**RBM28 – RNA binding motif protein 28, Bos taurus [E1BLD4]**

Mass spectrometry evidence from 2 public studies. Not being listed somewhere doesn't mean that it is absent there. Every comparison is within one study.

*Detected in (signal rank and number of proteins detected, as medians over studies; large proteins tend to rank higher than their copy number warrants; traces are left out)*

  MDBK cells (Bos taurus with Caprine alphaherpesvirus 1); no. 1800 of 3100 (1 study)
  MDBK cells; no. 1900 of 3100 (1 study)

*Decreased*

  conventional differentiation medium vs undifferentiated myoblasts in myoblast medium — primary bovine myoblast lines derived from skeletal muscle and expanded in culture — 1.5-fold (n=2)